# Drosophila melanogaster Dmel\CG5597 – GH04238p [Q9W1H6]

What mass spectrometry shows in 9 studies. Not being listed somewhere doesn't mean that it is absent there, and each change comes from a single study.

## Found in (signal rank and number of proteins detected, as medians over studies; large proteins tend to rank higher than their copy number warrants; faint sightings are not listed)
midgut [#510 of 2400 (1 study)]
female reproductive tract [#840 of 1700 (1 study)]
larva [#1600 of 5100 (2 studies, 1500 to 1700)]
head [#1700 of 5300 (3 studies, 1100 to 2300)]
prepupa [#2000 of 6900 (1 study)]
flight muscle [#1500 of 2200 (1 study)]

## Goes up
salm knockdown vs wild type — indirect flight muscles of adult Drosophila melanogaster — 3.6× (n=2)

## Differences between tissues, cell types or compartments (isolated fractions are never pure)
jump muscle vs flight muscle — Drosophila melanogaster — 4.2× higher (n=2)